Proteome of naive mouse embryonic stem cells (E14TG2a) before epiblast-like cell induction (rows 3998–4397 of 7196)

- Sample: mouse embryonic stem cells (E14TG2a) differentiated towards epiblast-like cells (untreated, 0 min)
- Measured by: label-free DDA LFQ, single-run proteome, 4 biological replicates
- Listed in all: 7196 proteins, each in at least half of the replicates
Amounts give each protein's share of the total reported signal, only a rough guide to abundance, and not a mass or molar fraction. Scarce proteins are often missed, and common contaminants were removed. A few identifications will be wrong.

symbol,name,abundance (ppm),detected_in
Tmem256,Transmembrane protein 256,15,4/4
Bckdk,Branched-chain alpha-ketoacid dehydrogenase kinase,15,4/4
Ddx55,ATP-dependent RNA helicase DDX55,15,4/4
Gxylt1,Glucoside xylosyltransferase 1,15,4/4
E2f4,Transcription factor E2F4,15,4/4
Tdrd3,Tudor domain-containing protein 3,15,4/4
Tfeb,Transcription factor EB,15,4/4
Ep300,Histone acetyltransferase p300,15,4/4
Pgap1,GPI inositol-deacylase,15,4/4
Slc4a7,Sodium bicarbonate cotransporter 3,15,4/4
Q91V76,Ester hydrolase C11orf54 homolog,15,4/4
Meaf6,Chromatin modification-related protein MEAF6,15,4/4
Custos,Protein CUSTOS,15,4/4
Brd1,Bromodomain-containing protein 1,15,4/4
Chmp4c,Charged multivesicular body protein 4c,15,4/4
Gpatch1,G patch domain-containing protein 1,15,4/4
Dcun1d5,DCN1-like protein 5,15,3/4
Tp53rkb,EKC/KEOPS complex subunit Tp53rkb,15,4/4
Rwdd4,RWD domain-containing protein 4,15,4/4
Znf330,Zinc finger protein 330,15,4/4
Ticrr,Treslin,15,4/4
Hars2,"Histidine--tRNA ligase, mitochondrial",15,4/4
Wwc2,Protein WWC2,15,4/4
Tsr2,Pre-rRNA-processing protein TSR2 homolog,15,4/4
Dzip1l,Cilium assembly protein DZIP1L,15,4/4
Tnrc18,Trinucleotide repeat-containing gene 18 protein,15,4/4
Epb41l5,Band 4.1-like protein 5,15,4/4
Rab5b,Ras-related protein Rab-5B,15,4/4
Trip4,Activating signal cointegrator 1,15,4/4
Arid3b,AT-rich interactive domain-containing protein 3B,15,4/4
Znf451,E3 SUMO-protein ligase ZNF451,15,4/4
Triobp,TRIO and F-actin-binding protein,15,4/4
Hspa2,Heat shock-related 70 kDa protein 2,15,4/4
Oxnad1,Oxidoreductase NAD-binding domain-containing protein 1,15,4/4
Myh14,Myosin-14,15,4/4
Acot13,Acyl-coenzyme A thioesterase 13,15,4/4
Fcho2,F-BAR domain only protein 2,15,4/4
Natd1,Protein NATD1,15,4/4
Bak1,Bcl-2 homologous antagonist/killer,15,4/4
Tarbp1,tRNA (guanosine(18)-2'-O)-methyltransferase TARBP1,15,4/4
Spdl1,Protein Spindly,15,4/4
Nsun5,28S rRNA (cytosine-C(5))-methyltransferase,15,4/4
Slc1a5,Neutral amino acid transporter B(0),15,4/4
Vps33a,Vacuolar protein sorting-associated protein 33A,15,4/4
Nrf1,Nrf1 protein,15,4/4
Zfp978,Zinc finger protein 978,15,4/4
Bsdc1,BSD domain-containing protein 1,15,4/4
Ttc33,Tetratricopeptide repeat protein 33,15,4/4
Deptor,DEP domain-containing mTOR-interacting protein,15,4/4
Trub1,Pseudouridylate synthase TRUB1,15,4/4
Med10,Mediator of RNA polymerase II transcription subunit 10,15,4/4
Abcb1b/Abcb1a,ATP-dependent translocase ABCB1,15,4/4
Kti12,Protein KTI12 homolog,15,4/4
Fancd2,Fanconi anemia group D2 protein homolog,15,4/4
Ripk1,Receptor-interacting serine/threonine-protein kinase 1,15,4/4
Vps41,Vacuolar protein sorting-associated protein 41 homolog,15,4/4
Mtg1,Mitochondrial ribosome-associated GTPase 1,15,4/4
Nek9,Serine/threonine-protein kinase Nek9,15,4/4
Aar2,Protein AAR2 homolog,15,4/4
Epc2,Enhancer of polycomb homolog 2,15,3/4
Phc1,Polyhomeotic-like protein 1,15,4/4
Sqle,Squalene monooxygenase,15,4/4
Mybl2,Myb-related protein B,15,4/4
Arl8b,ADP-ribosylation factor-like protein 8B,15,4/4
Spg21,Maspardin,15,4/4
Als2,Alsin,15,4/4
Dglucy,"D-glutamate cyclase, mitochondrial",15,4/4
Brd7,Bromodomain-containing protein 7,15,4/4
Abcg2,Broad substrate specificity ATP-binding cassette transporter ABCG2,15,4/4
Mrpl58,Large ribosomal subunit protein mL62,15,4/4
Tmem201,Transmembrane protein 201,15,4/4
Decr2,"Peroxisomal 2,4-dienoyl-CoA reductase [(3E)-enoyl-CoA-producing]",15,4/4
Aasdhppt,L-aminoadipate-semialdehyde dehydrogenase-phosphopantetheinyl transferase,15,4/4
Gcc1,GRIP and coiled-coil domain-containing protein 1,14,4/4
Tbc1d17,TBC1 domain family member 17,14,4/4
Fam98c,"Family with sequence similarity 98, member C",14,4/4
Rnf31,E3 ubiquitin-protein ligase RNF31,14,4/4
Eif2ak2,"Interferon-induced, double-stranded RNA-activated protein kinase",14,4/4
Znhit3,Zinc finger HIT domain-containing protein 3,14,4/4
Zc3hav1l,Zinc finger CCCH-type antiviral protein 1-like,14,4/4
Smn1,Survival motor neuron protein,14,4/4
Vti1b,Vesicle transport through interaction with t-SNAREs homolog 1B,14,4/4
Minpp1,Multiple inositol polyphosphate phosphatase 1,14,4/4
Gnpat,Dihydroxyacetone phosphate acyltransferase,14,4/4
Arid4a,AT-rich interactive domain-containing protein 4A,14,4/4
Kdsr,3-ketodihydrosphingosine reductase,14,4/4
Crmp1,Dihydropyrimidinase-related protein 1,14,4/4
Kctd5,BTB/POZ domain-containing protein KCTD5,14,4/4
Mipep,Mitochondrial intermediate peptidase,14,4/4
Polr1f,DNA-directed RNA polymerase I subunit RPA43,14,4/4
Alyreffm17,Aly/REF export factor family member 11,14,4/4
Mvk,Mevalonate kinase,14,4/4
Map9,Microtubule-associated protein 9,14,2/4
Utp14b,U3 small nucleolar RNA-associated protein 14 homolog B,14,4/4
Romo1,Reactive oxygen species modulator 1,14,4/4
Wwp2,NEDD4-like E3 ubiquitin-protein ligase WWP2,14,4/4
Mrps11,Small ribosomal subunit protein uS11m,14,4/4
Fdx1,"Adrenodoxin, mitochondrial",14,4/4
Steap3,Metalloreductase STEAP3,14,4/4
Brat1,Integrator complex assembly factor BRAT1,14,4/4
Znf532,Zinc finger protein 532,14,4/4
Knstrn,Small kinetochore-associated protein,14,4/4
Smim12,Small integral membrane protein 12,14,4/4
Smarcal1,SWI/SNF-related matrix-associated actin-dependent regulator of chromatin subfamily A-like protein 1,14,4/4
Slc7a6os,Probable RNA polymerase II nuclear localization protein SLC7A6OS,14,4/4
Scfd2,Sec1 family domain-containing protein 2,14,4/4
Ccdc9,Coiled-coil domain-containing protein 9,14,4/4
Zgpat,Zinc finger CCCH-type with G patch domain-containing protein,14,4/4
Fsaf1,40S small subunit processome assembly factor 1,14,4/4
Klc4,Kinesin light chain 4,14,4/4
Pde12,"2',5'-phosphodiesterase 12",14,4/4
Cog6,Conserved oligomeric Golgi complex subunit 6,14,4/4
Med22,Mediator of RNA polymerase II transcription subunit 22,14,4/4
Bclaf3,BCLAF1 and THRAP3 family member 3,14,4/4
Taf6l,TAF6-like RNA polymerase II p300/CBP-associated factor-associated factor 65 kDa subunit 6L,14,4/4
Hltf,Helicase-like transcription factor,14,4/4
Pard3,Partitioning defective 3 homolog,14,4/4
M1ap,Meiosis 1 arrest protein,14,4/4
Haus2,HAUS augmin-like complex subunit 2,14,4/4
Ndufaf4,NADH dehydrogenase [ubiquinone] 1 alpha subcomplex assembly factor 4,14,4/4
Vkorc1l1,Vitamin K epoxide reductase complex subunit 1-like protein 1,14,4/4
Tcf25,Ribosome quality control complex subunit TCF25,14,4/4
Nubpl,Iron-sulfur cluster transfer protein NUBPL,14,4/4
Jakmip1,Janus kinase and microtubule-interacting protein 1,14,4/4
Prkcd,Protein kinase C delta type,14,4/4
Mcf2,Mcf.2 transforming sequence,14,4/4
Tubgcp4,Gamma-tubulin complex component 4,14,4/4
Fbxl18,F-box and leucine-rich repeat protein 18,14,4/4
Sema4b,Semaphorin-4B,14,4/4
Smyd2,N-lysine methyltransferase SMYD2,14,4/4
Hdac3,Histone deacetylase 3,14,4/4
Kif5a,Kinesin heavy chain isoform 5A,14,4/4
Ell,RNA polymerase II elongation factor ELL,14,4/4
Pld3,5'-3' exonuclease PLD3,14,4/4
Nup35,Nucleoporin NUP35,14,4/4
Klhdc4,Kelch domain-containing protein 4,14,4/4
Scrn2,Secernin-2,14,4/4
Spcs1,Signal peptidase complex subunit 1,14,4/4
Pip4p1,"Type 1 phosphatidylinositol 4,5-bisphosphate 4-phosphatase",14,4/4
Snx30,Sorting nexin-30,14,4/4
Trim32,E3 ubiquitin-protein ligase TRIM32,14,4/4
Ahsa2,Activator of 90 kDa heat shock protein ATPase homolog 2,14,4/4
Dclre1a,DNA cross-link repair 1A protein,14,3/4
Xlr3c,X-linked lymphocyte-regulated protein 3C,14,4/4
Ubr1,E3 ubiquitin-protein ligase UBR1,14,4/4
Otud7b,OTU domain-containing protein 7B,14,4/4
Med12,Mediator of RNA polymerase II transcription subunit 12,14,4/4
Tcirg1,V-type proton ATPase subunit a,14,4/4
Ezh1,Histone-lysine N-methyltransferase EZH1,14,4/4
Slc27a2,Long-chain fatty acid transport protein 2,14,4/4
Zbtb44,Zinc finger and BTB domain-containing protein 44,14,4/4
Gca,Grancalcin,14,4/4
Arl6ip5,PRA1 family protein 3,14,4/4
Emc7,Endoplasmic reticulum membrane protein complex subunit 7,14,4/4
Maea,E3 ubiquitin-protein transferase MAEA,14,4/4
Vasn,Vasorin,14,4/4
Hmg20a,High mobility group protein 20A,14,4/4
Cert1,Ceramide transfer protein,14,4/4
Taf5l,TAF5-like RNA polymerase II p300/CBP-associated factor-associated factor 65 kDa subunit 5L,14,4/4
Timm17a,Mitochondrial import inner membrane translocase subunit Tim17-A,14,4/4
Aebp2,Zinc finger protein AEBP2,14,4/4
Nt5dc2,5'-nucleotidase domain containing 2,14,4/4
Lpcat3,Lysophospholipid acyltransferase 5,14,4/4
Zmym3,Zinc finger MYM-type protein 3,14,4/4
Brms1l,Breast cancer metastasis-suppressor 1-like protein,14,4/4
Alkbh7,"Alpha-ketoglutarate-dependent dioxygenase alkB homolog 7, mitochondrial",14,4/4
Ube2e3,Ubiquitin-conjugating enzyme E2 E3,14,4/4
Man2c1,Alpha-mannosidase 2C1,13,4/4
Tmem126a,Transmembrane protein 126A,13,4/4
Prkrip1,PRKR-interacting protein 1,13,4/4
Cdk2ap1,Cyclin-dependent kinase 2-associated protein 1,13,4/4
Polr3e,DNA-directed RNA polymerase III subunit RPC5,13,4/4
Hook3,Protein Hook homolog 3,13,4/4
Kalrn,Kalirin,13,4/4
Vps72,Vacuolar protein sorting-associated protein 72 homolog,13,4/4
Gtpbp10,GTP-binding protein 10,13,4/4
Ubxn6,UBX domain-containing protein 6,13,4/4
Fah,Fumarylacetoacetase,13,4/4
Epn3,Epsin-3,13,4/4
Med29,Mediator of RNA polymerase II transcription subunit 29,13,4/4
Timm29,Mitochondrial import inner membrane translocase subunit Tim29,13,4/4
Cc2d1a,Coiled-coil and C2 domain-containing protein 1A,13,4/4
Eppk1,Epiplakin,13,4/4
Pik3r1,Phosphatidylinositol 3-kinase regulatory subunit alpha,13,4/4
Gtf2h3,General transcription factor IIH subunit 3,13,4/4
Pten,"Phosphatidylinositol 3,4,5-trisphosphate 3-phosphatase and dual-specificity protein phosphatase PTEN",13,4/4
Cic,Protein capicua homolog,13,4/4
Mapk9,Mitogen-activated protein kinase 9,13,4/4
Ttc12,Tetratricopeptide repeat protein 12,13,4/4
Gm17067,Predicted gene 17067,13,4/4
Btbd2,BTB domain containing 2,13,3/4
Zfx,Zinc finger X-chromosomal protein,13,4/4
Fbrsl1,Fibrosin-like 1,13,4/4
Ndufaf1,"Complex I intermediate-associated protein 30, mitochondrial",13,4/4
Hscb,Iron-sulfur cluster co-chaperone protein HscB,13,4/4
Tmppe,Transmembrane protein with metallophosphoesterase domain,13,4/4
Tp53,Cellular tumor antigen p53,13,4/4
Eloa,Elongin-A,13,4/4
Lnpk,Endoplasmic reticulum junction formation protein lunapark,13,4/4
Khdc4,KH homology domain-containing protein 4,13,4/4
Septin8,Septin-8,13,4/4
Suds3,Sin3 histone deacetylase corepressor complex component SDS3,13,4/4
Ears2,"Nondiscriminating glutamyl-tRNA synthetase EARS2, mitochondrial",13,4/4
Lca5,Lebercilin,13,4/4
Dhps,Deoxyhypusine synthase,13,4/4
Praf2,PRA1 family protein 2,13,4/4
Hmga2,High mobility group protein HMGI-C,13,4/4
Cox7c,"Cytochrome c oxidase subunit 7C, mitochondrial",13,4/4
Taf2,Transcription initiation factor TFIID subunit 2,13,4/4
Tfap2c,Transcription factor AP-2 gamma,13,4/4
Psmf1,Proteasome inhibitor PI31 subunit,13,4/4
Med13,Mediator of RNA polymerase II transcription subunit 13,13,4/4
Dctn5,Dynactin subunit 5,13,4/4
Wbp4,WW domain-binding protein 4,13,4/4
Ccdc88a,Girdin,13,4/4
Plekha5,"Pleckstrin homology domain containing, family A member 5",13,4/4
Zfp37,Zinc finger protein 37,13,4/4
Gmpr2,GMP reductase 2,13,4/4
Ak3,"GTP:AMP phosphotransferase AK3, mitochondrial",13,4/4
Usp38,Ubiquitin carboxyl-terminal hydrolase 38,13,4/4
Blvra,Biliverdin reductase A,13,4/4
Pi4kb,Phosphatidylinositol 4-kinase beta,13,4/4
Trip11,Thyroid hormone receptor interactor 11,13,4/4
Ckm,Creatine kinase M-type,13,4/4
Cdc20,Cell division cycle protein 20 homolog,13,4/4
Ptp4a2,Protein tyrosine phosphatase type IVA 2,13,4/4
Nucks1,Nuclear ubiquitous casein and cyclin-dependent kinase substrate 1,13,3/4
Naprt,Nicotinate phosphoribosyltransferase,13,4/4
Ramac,RNA guanine-N7 methyltransferase activating subunit,13,4/4
Gba1,Lysosomal acid glucosylceramidase,13,4/4
Isca2,"Iron-sulfur cluster assembly 2 homolog, mitochondrial",13,4/4
Lamtor2,Ragulator complex protein LAMTOR2,13,4/4
Mrps14,Small ribosomal subunit protein uS14m,13,4/4
Svil,Supervillin,13,4/4
Tnrc6b,Trinucleotide repeat-containing gene 6B protein,13,4/4
AU018091,Expressed sequence AU018091,13,4/4
Ppp3r1,Calcineurin subunit B type 1,13,4/4
Yju2,Splicing factor YJU2,13,4/4
Gm17615,,13,4/4
Sh3bgrl,Adapter Sh3bgrl,13,4/4
Med18,Mediator of RNA polymerase II transcription subunit 18,13,4/4
Eri1,3'-5' exoribonuclease 1,13,4/4
Cnpy4,Protein canopy homolog 4,13,4/4
Nefl,Neurofilament light polypeptide,13,4/4
Mapk7,Mitogen-activated protein kinase 7,13,4/4
Erbin,Erbin,13,4/4
Ppp1r12c,Protein phosphatase 1 regulatory subunit 12C,13,4/4
Araf,Serine/threonine-protein kinase A-Raf,13,4/4
Atg5,Autophagy protein 5,13,4/4
Maged2,Melanoma-associated antigen D1,13,4/4
Smg5,Nonsense-mediated mRNA decay factor SMG5,13,4/4
Commd2,COMM domain-containing protein 2,13,4/4
Rnf25,E3 ubiquitin-protein ligase RNF25,13,4/4
Fbxw8,F-box/WD repeat-containing protein 8,13,4/4
Ptcd2,"Pentatricopeptide repeat-containing protein 2, mitochondrial",13,4/4
Tmem231,Transmembrane protein 231,12,4/4
Hsd17b14,L-fucose dehydrogenase,12,4/4
Lct,Lactase/phlorizin hydrolase,12,3/4
Psmc3ip,Homologous-pairing protein 2 homolog,12,4/4
Smarcc2,SWI/SNF complex subunit SMARCC2,12,4/4
Hmgxb4,High mobility group protein 2-like 1,12,4/4
Ecsit,"Evolutionarily conserved signaling intermediate in Toll pathway, mitochondrial",12,4/4
Casc3,Protein CASC3,12,4/4
Pih1d1,PIH1 domain-containing protein 1,12,4/4
Mib2,E3 ubiquitin-protein ligase MIB2,12,4/4
Mex3a,Mex3 RNA binding family member A,12,4/4
Stambpl1,AMSH-like protease,12,4/4
Ssna1,Microtubule nucleation factor SSNA1,12,4/4
Pm20d1,N-fatty-acyl-amino acid synthase/hydrolase PM20D1,12,4/4
Rbm12b1,RNA-binding protein 12B-A,12,4/4
Prodh,"Proline dehydrogenase 1, mitochondrial",12,4/4
Ppp2r2d,Serine/threonine-protein phosphatase 2A 55 kDa regulatory subunit B delta isoform,12,4/4
Nxt1/Nxt2,NTF2-related export protein 1,12,4/4
Dlgap4,Disks large-associated protein 4,12,4/4
Cdkn2aipnl,CDKN2AIP N-terminal-like protein,12,4/4
Lipe,Hormone-sensitive lipase,12,4/4
Coq9,"Ubiquinone biosynthesis protein COQ9, mitochondrial",12,4/4
Ndufaf7,"Protein arginine methyltransferase NDUFAF7, mitochondrial",12,4/4
Fbxo38,F-box only protein 38,12,4/4
Fam76a,Protein FAM76A,12,4/4
Rsrc1,Serine/Arginine-related protein 53,12,4/4
Ppl,Periplakin,12,3/4
Nup62cl,Nucleoporin 62 C-terminal like,12,4/4
Ndufaf5,"Arginine-hydroxylase NDUFAF5, mitochondrial",12,4/4
Nrde2,Nuclear exosome regulator NRDE2,12,4/4
Med9,Mediator of RNA polymerase II transcription subunit 9,12,4/4
Dync1li2,Cytoplasmic dynein 1 light intermediate chain 2,12,4/4
Dlg5,Disks large homolog 5,12,4/4
Sec14l1,SEC14-like protein 1,12,4/4
Ttc9c,Tetratricopeptide repeat protein 9C,12,4/4
Cep43,Centrosomal protein 43,12,4/4
Mpv17,Mitochondrial inner membrane protein Mpv17,12,4/4
Pak1,Serine/threonine-protein kinase PAK 1,12,4/4
Pop7,Ribonuclease P protein subunit p20,12,4/4
Nrk,Nik-related protein kinase,12,4/4
Plch1,"1-phosphatidylinositol 4,5-bisphosphate phosphodiesterase eta-1",12,4/4
Mrpl33,Large ribosomal subunit protein bL33m,12,4/4
Lmtk2,Serine/threonine-protein kinase LMTK2,12,4/4
Top3a,DNA topoisomerase 3-alpha,12,4/4
Naa30,N-alpha-acetyltransferase 30,12,4/4
Gnas,Guanine nucleotide-binding protein G(s) subunit alpha isoforms short,12,4/4
Ndufaf3,NADH dehydrogenase [ubiquinone] 1 alpha subcomplex assembly factor 3,12,4/4
Commd9,COMM domain-containing protein 9,12,4/4
Ncoa4,Nuclear receptor coactivator 4,12,4/4
Agrn,Agrin,12,4/4
Spice1,Spindle and centriole-associated protein 1,12,4/4
Ap3s2,AP-3 complex subunit sigma-2,12,4/4
Npl,N-acetylneuraminate lyase,12,4/4
Mprip,Myosin phosphatase Rho-interacting protein,12,4/4
Dcp2,m7GpppN-mRNA hydrolase,12,4/4
Tes,Testin,12,4/4
Dlg3,Disks large homolog 3,12,4/4
Prmt6,Protein arginine N-methyltransferase 6,12,4/4
Spns1,Protein spinster homolog 1,12,4/4
Pdp2,"[Pyruvate dehydrogenase [acetyl-transferring]]-phosphatase 2, mitochondrial",12,4/4
Rnf220,E3 ubiquitin-protein ligase Rnf220,12,4/4
Adat3,Probable inactive tRNA-specific adenosine deaminase-like protein 3,12,4/4
Cttnbp2nl,CTTNBP2 N-terminal-like protein,12,4/4
Commd1,COMM domain-containing protein 1,12,4/4
Spcs3,Signal peptidase complex subunit 3,12,4/4
Ldah,Lipid droplet-associated hydrolase,12,4/4
Ascc2,Activating signal cointegrator 1 complex subunit 2,12,4/4
Raph1,Ras association (RalGDS/AF-6) and pleckstrin homology domains 1,12,4/4
Sh3d19,SH3 domain-containing protein 19,12,4/4
Amacr,Alpha-methylacyl-CoA racemase,12,4/4
Tmem263,Transmembrane protein 263,12,4/4
Bbc3,Bcl-2-binding component 3,12,4/4
Ggps1,Geranylgeranyl pyrophosphate synthase,12,4/4
Etv5,ETS translocation variant 5,12,4/4
Arfrp1,ADP-ribosylation factor-related protein 1,12,4/4
Slc16a3,Monocarboxylate transporter 4,12,4/4
Mbtd1,MBT domain-containing protein 1,12,4/4
Grpel2,"GrpE protein homolog 2, mitochondrial",12,4/4
Zfp936,Zinc finger protein 936,12,4/4
Magt1,Dolichyl-diphosphooligosaccharide--protein glycosyltransferase subunit MAGT1,12,4/4
Fbxo6,F-box only protein 6,12,4/4
Tgoln1/Tgoln2,Trans-Golgi network integral membrane protein 1,12,4/4
Urm1,Ubiquitin-related modifier 1,12,4/4
Ranbp10,Ran-binding protein 10,12,4/4
Lxn,Latexin,12,4/4
Gsk3a,Glycogen synthase kinase-3 alpha,12,4/4
Nemp1,Nuclear envelope integral membrane protein 1,12,4/4
H6pd,GDH/6PGL endoplasmic bifunctional protein,12,4/4
Sfxn3,Sideroflexin-3,12,4/4
Trim41,E3 ubiquitin-protein ligase TRIM41,12,4/4
Map2k7,Dual specificity mitogen-activated protein kinase kinase 7,12,4/4
Dpp9,Dipeptidyl peptidase 9,12,4/4
Gpalpp1,GPALPP motifs-containing protein 1,12,4/4
Surf2,Surfeit locus protein 2,12,4/4
Ascc1,Activating signal cointegrator 1 complex subunit 1,12,4/4
Mrrf,"Ribosome-recycling factor, mitochondrial",12,4/4
Trappc4,Trafficking protein particle complex subunit 4,12,4/4
Adat1,tRNA-specific adenosine deaminase 1,12,4/4
Unc119,Protein unc-119 homolog A,12,4/4
Tprkb,EKC/KEOPS complex subunit Tprkb,12,4/4
Gstp2,Glutathione S-transferase P 2,12,4/4
Ggh,Gamma-glutamyl hydrolase,12,4/4
Ephb4,Ephrin type-B receptor 4,11,4/4
Flot1,Flotillin-1,11,4/4
Mapkapk5,MAP kinase-activated protein kinase 5,11,4/4
Ank2,Ankyrin-2,11,4/4
Trmt11,tRNA (guanine(10)-N(2))-methyltransferase TRMT11,11,4/4
Xxylt1,Xyloside xylosyltransferase 1,11,4/4
Rest,RE1-silencing transcription factor,11,4/4
Mphosph6,M-phase phosphoprotein 6,11,4/4
Rimoc1,RAB7A-interacting MON1-CCZ1 complex subunit 1,11,4/4
Ddx59,Probable ATP-dependent RNA helicase DDX59,11,4/4
Phf6,PHD finger protein 6,11,4/4
Med16,Mediator of RNA polymerase II transcription subunit 16,11,4/4
Myadm,Myeloid-associated differentiation marker,11,4/4
Gphn,Gephyrin,11,4/4
Usf1,Upstream stimulatory factor 1,11,4/4
Calcoco1,Calcium-binding and coiled-coil domain-containing protein 1,11,4/4
Grb10,Growth factor receptor-bound protein 10,11,4/4
Fam193a,Protein FAM193A,11,4/4
Cenph,Centromere protein H,11,4/4
Itsn2,Intersectin-2,11,4/4
Plekhg5,Pleckstrin homology domain-containing family G member 5,11,4/4
Msantd2,Myb/SANT-like DNA-binding domain-containing protein 2,11,4/4
Aff4,AF4/FMR2 family member 4,11,4/4
5730507C01Rik,RIKEN cDNA 5730507C01 gene,11,4/4
Sh3bgrl2,SH3 domain-binding glutamic acid-rich-like protein 2,11,4/4
Tango6,Transport and Golgi organization protein 6 homolog,11,4/4
Rpusd4,"Pseudouridylate synthase RPUSD4, mitochondrial",11,4/4
Tyw1,S-adenosyl-L-methionine-dependent tRNA 4-demethylwyosine synthase TYW1,11,4/4
Eef2kmt,Protein-lysine N-methyltransferase EEF2KMT,11,4/4
Septin10,Septin-10,11,4/4
Mafg,Transcription factor MafG,11,4/4
Pdcl,Phosducin-like protein,11,4/4
Jmy,Junction-mediating and -regulatory protein,11,3/4
Lrr1,Leucine-rich repeat protein 1,11,4/4
Atg4b,Cysteine protease ATG4B,11,4/4
Wipf2,WAS/WASL-interacting protein family member 2,11,4/4
Zzz3,ZZ-type zinc finger-containing protein 3,11,4/4
Clk3,Dual specificity protein kinase CLK3,11,4/4
Dph1,2-(3-amino-3-carboxypropyl)histidine synthase subunit 1,11,4/4
Katnb1,Katanin p80 WD40 repeat-containing subunit B1,11,4/4
Bloc1s2,Biogenesis of lysosome-related organelles complex 1 subunit 2,11,4/4
Ca13,Carbonic anhydrase 13,11,4/4
Arl6,ADP-ribosylation factor-like protein 6,11,4/4